# Cricetulus griseus Eif5a (Eukaryotic translation initiation factor 5A)

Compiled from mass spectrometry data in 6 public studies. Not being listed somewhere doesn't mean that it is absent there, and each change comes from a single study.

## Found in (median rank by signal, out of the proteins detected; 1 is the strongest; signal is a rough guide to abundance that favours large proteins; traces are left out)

- CHO cells  #110 of 1100 (1 study)
- CHO-K1 cells  #290 of 3000 (5 studies, 36 to 340)
- CHO-K1GS cells  #1500 of 4700 (1 study)